# Mitogen-activated protein kinase kinase kinase 11 (MAP3K11) in Homo sapiens [Q16584]

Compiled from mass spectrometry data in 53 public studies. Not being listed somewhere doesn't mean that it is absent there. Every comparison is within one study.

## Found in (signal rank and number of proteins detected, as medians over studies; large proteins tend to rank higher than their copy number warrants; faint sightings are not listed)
- stem cell-derived islets [#1400 of 4700 (1 study)]
- MO3.13 cells [#910 of 2000 (1 study)]
- umbilical vein endothelial cells [#1600 of 5900 (2 studies, 850 to 2400)]
- brain microvascular endothelial cells [#3400 of 6500 (2 studies, 3100 to 3600)]
- CD4+ T cells [#3800 of 7700 (1 study)]
- endothelial colony forming cells [#4200 of 8300 (1 study)]
- melanoma cells [#4000 of 7400 (1 study)]
- lung endothelial cells [#4400 of 8500 (1 study)]
- placenta barrier model [#4100 of 7000 (1 study)]
- kidney endothelial cells [#4500 of 8500 (1 study)]
- HUVEC [#4300 of 7300 (2 studies, 3800 to 4700)]
- induced pluripotent stem cells [#4400 of 7700 (2 studies, 3600 to 5300)]
- brain endothelial cells [#4700 of 8500 (1 study)]
- cardiac endothelial cells [#4700 of 8400 (1 study)]
- MDA-MB-468 cells [#5400 of 11000 (1 study)]
- iPSC-derived endothelial cells [#4300 of 6700 (1 study)]
- blood outgrowth endothelial cells [#4900 of 8300 (1 study)]
- aortic endothelial cells [#5200 of 8600 (1 study)]
- liver sinusoidal endothelial cells [#4700 of 6800 (1 study)]
- liver endothelial cells [#5300 of 8400 (1 study)]
- VCaP cells [#4900 of 7100 (1 study)]
- PANC-1 cells [#5200 of 7800 (1 study)]
- IMR-90 cells [#5700 of 8500 (1 study)]
- Jurkat cells [#5400 of 7700 (1 study)]
- SK-MEL-28 cells [#6500 of 11000 (1 study)]
- ovarian tumor [#5900 of 8900 (1 study)]
- MCF7 cells [#6200 of 8900 (1 study)]
- Huh7 cells [#6700 of 10000 (2 studies, 6000 to 7500)]
- LS180 cells [#7400 of 11000 (1 study)]
- 1321N1 cells [#7500 of 11000 (1 study)]

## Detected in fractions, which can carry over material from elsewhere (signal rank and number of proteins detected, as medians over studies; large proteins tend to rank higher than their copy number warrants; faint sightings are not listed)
- THP-1 cells, culture medium [#76 of 2000 (1 study)]

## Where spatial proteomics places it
- plasma membrane (UniProt gives cytoplasm and cytoskeleton) [THP-1 cells]

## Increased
- human acute myeloid leukaemia cells | TGS1 knockdown vs control shRNA | 2.4× (n=3)
- cultured human cells (FamC set) | Torin plus CK2 inhibitor vs Torin alone | 1.4× (n=4)
- embryoid bodies differentiated from human HS980 embryonic stem cells vs human HS980 embryonic stem cells | embryoid body differentiation vs undifferentiated stem cells | 1.6× (n=3)
- H9 human embryonic stem cells differentiating into induced neurons by NGN2 induction | day 10 vs day 0 of neuronal differentiation | 1.4× (n=2)
- H9 human embryonic stem cells differentiating into induced neurons by NGN2 induction | day 12 vs day 0 of neuronal differentiation | 1.4× (n=2)
- human Ff-I01 iPSCs differentiated into hepatocyte-like cells in 2D culture | day 13 of differentiation vs day 0 iPSCs | 1.9× (n=3)
- human MDA-MB-231 breast cancer cells | palbociclib (7 days) vs DMSO, in serum-containing medium | 1.4× (n=2)
- human MDA-MB-231 breast cancer cells | palbociclib (7 days) vs DMSO, serum-free medium for the last 24 h | 1.3× (n=3)
- human PaTu-8988T pancreatic cancer cells | 5 uM brequinar (24 h) vs DMSO | 1.6× (n=3)
- human umbilical vein endothelial cells (HUVEC) cultured under flow or static conditions | laminar vs oscillatory shear stress | 1.6× (n=4)
- human VCaP prostate cancer cells after 2 days in hormone-deprived medium | 1 nM R1881 for 28 h vs DMSO | 1.5× (n=3)

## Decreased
- cultured human cells | covalent PIN1 inhibitor CL41 vs DMSO | 1.6× (n=2)
- human Hep3B hepatoma cells with endogenous PNPLA3 (HiBiT-tagged) | PNPLA3-I148M vs wild-type PNPLA3, both treated with oleic acid for 16 h | 1.4× (n=8)
- human Huh7 hepatoma cells | MERS-CoV infection (24 h) vs mock | 1.3× (n=3)
- human Ff-I01 iPSCs differentiated into hepatocyte-like cells in 2D culture | day 4 of differentiation vs day 0 iPSCs | 2.1× (n=2)
- human LNCaP prostate cancer cells vs human RWPE-1 benign prostate epithelial cells | LNCaP prostate cancer cells vs benign RWPE-1 cells, both in MEM | 1.6× (n=3)
- human LNCaP cells | compound T (48 h) vs DMSO | 1.6× (n=3)
- human MM.1S multiple myeloma cells | E14 (1 µM, 18 h) vs DMSO | 2.4× (n=4)
- human NCI-H1944 lung adenocarcinoma cells | IFN-γ (24 h) vs no IFN-γ, both with PTP4A1 siRNA | 1.3× (n=3)
- human NCI-H1944 lung adenocarcinoma cells | IFN-γ (48 h) vs no IFN-γ, both with PTP4A1 siRNA | 1.7× (n=3)
- human PC3 cells | compound T (48 h) vs DMSO | 1.7× (n=3)
- PMA-differentiated human THP-1 macrophages | MVA infection (12 h) vs mock-infected (12 h) | 1.5× (n=2)
- PMA-differentiated human THP-1 macrophages | MVA infection with cytosine arabinoside (12 h) vs mock-infected (12 h) | 1.7× (n=2)

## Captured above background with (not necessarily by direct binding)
- anti-HA pull-downs from human HEK293T cells | HA-NS1 (F103/M106, G184) pull-down vs untransfected control | quantified only in NS1 FM/G (n=4)
- XO44 probe pull-downs from human MV4-11 cells | 1 µM XO44 probe vs no probe (DMSO only) | quantified only in Probe only (n=2)

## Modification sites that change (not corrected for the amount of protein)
- S507 phosphorylation (Q16584): human cardiac myocytes (HCM) in culture | 10% serum (10 min) vs untreated | 1.6× lower (n=4)
- S507 phosphorylation (Q16584): human HaCaT cells | 10% serum (10 min) vs untreated | 420× lower (n=4)
- S507 phosphorylation (Q16584): human HCT116 cells | Salmonella infection (30 min) vs uninfected | 1.8× lower (n=3)
- S507 phosphorylation (Q16584): human ML-1 cells | 10% serum (10 min) vs untreated | 2.3× lower (n=4)
- S524 phosphorylation (Q16584): human HaCaT cells | 10% serum (10 min) vs untreated | 28× lower (n=4)
- S524 phosphorylation (Q16584): human HCT116 cells | Salmonella infection (30 min) vs uninfected | 1.9× lower (n=3)
- S524 phosphorylation (Q16584): human ML-1 cells | 10% serum (10 min) vs untreated | 1.7× lower (n=4)
- S524 phosphorylation (Q16584): human retinal pigment epithelial cells | okadaic acid vs untreated | 1.5× higher (n=3)
- S524 phosphorylation (Q16584): human T24 bladder cancer cells | hypoxia and glucose deprivation vs normoxia and glucose-replete | 2.4× lower (n=3)
- S548 phosphorylation (Q16584): human HaCaT cells | 10% serum (10 min) vs untreated | 6.9× lower (n=4)
- S548 phosphorylation (Q16584): human retinal pigment epithelial cells | USP7 inhibitor (4 h) vs untreated | 1.4× higher (n=2)
- S699 phosphorylation (Q16584): human cardiac myocytes (HCM) in culture | 10% serum (10 min) vs untreated | 2.4× lower (n=4)
- S705 phosphorylation (Q16584): human cardiac myocytes (HCM) in culture | 10% serum (10 min) vs untreated | 46× lower (n=4)
- S740 phosphorylation (Q16584): human RPE1 epithelial cells | DYRK1B-SFB overexpression (doxycycline, 36 h) vs DYRK1B control line | 1.3× higher (n=2)
- S740 phosphorylation (Q16584): human RPE-1 retinal pigment epithelial cells | DYRK1A(WT)-SFB overexpression vs parental | 1.8× higher (n=4)
- S740 phosphorylation (Q16584): human RPE-1 retinal pigment epithelial cells | kinase-dead DYRK1A(K188R)-SFB vs wild-type DYRK1A-SFB overexpression | 2× lower (n=4)
- S748 phosphorylation (Q16584): human ML-1 cells | 10% serum (10 min) vs untreated | 3.3× lower (n=4)
- S748 phosphorylation (Q16584): human PANC-1 pancreatic carcinoma cells | vvDD-IL2 vaccinia virus infection vs mock | 1.3× lower (n=4)
- S758 phosphorylation (Q16584): human OVCAR5 ovarian cancer cells | cisplatin for 24 h vs untreated, V5 control cells | 1.9× lower (n=4)
- S758 phosphorylation (Q16584): human OVCAR5 ovarian cancer cells | cisplatin for 24 h vs untreated, V5-CT45 cells | 2.4× lower (n=4)
- S758 phosphorylation (Q16584): human skin-derived mast cells cultured from skin | SCF (8 min) vs untreated | quantified only in SCF 8 min (n=3)
- S758 phosphorylation (Q16584): human skin-derived mast cells cultured from skin | SCF (30 min) vs untreated | quantified only in SCF 30 min (n=3)
- S758 phosphorylation (Q16584): human skin-derived mast cells cultured from foreskin tissue | SCF (8 min) vs untreated | quantified only in SCF 8 min (n=3)
- S758 phosphorylation (Q16584): human skin-derived mast cells cultured from foreskin tissue | SCF (30 min) vs untreated | quantified only in SCF 30 min (n=3)
- S780 phosphorylation (Q16584): human pancreatic ductal adenocarcinoma cells | copanlisib plus subasumstat (24 h) vs vehicle control (24 h) | 2× higher (n=3)
- S783 phosphorylation (Q16584): human pancreatic ductal adenocarcinoma cells | copanlisib plus subasumstat (24 h) vs vehicle control (24 h) | 1.6× higher (n=3)
- S789 phosphorylation (Q16584): human HaCaT cells | 10% serum (10 min) vs untreated | 3.6× lower (n=4)
- S793 phosphorylation (Q16584): human HaCaT cells | 10% serum (10 min) vs untreated | 3.6× lower (n=4)
- T708 phosphorylation (Q16584): washed blood platelets from healthy adult volunteers | CRP-XL (10 µg/ml, 5 min) vs resting | 1.8× lower (n=5)
- T752 phosphorylation (Q16584): human PANC-1 pancreatic carcinoma cells | vvDD-IL2 vaccinia virus infection vs mock | 1.3× lower (n=4)
- T755 phosphorylation (Q16584): human cardiac myocytes (HCM) in culture | 10% serum (10 min) vs untreated | 32× higher (n=4)